# 1,5-Isoquinolinediol

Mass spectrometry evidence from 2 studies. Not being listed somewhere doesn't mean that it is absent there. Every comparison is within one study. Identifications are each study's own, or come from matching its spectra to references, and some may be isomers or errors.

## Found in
- feces (Homo sapiens) [1 study]
- stool (microbial community with Homo sapiens) [1 study]

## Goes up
- age 6 months vs birth, in feces of infants and young children: 3.5x (n=40)
- age 24 months vs birth, in feces of infants and young children: 19x (n=40)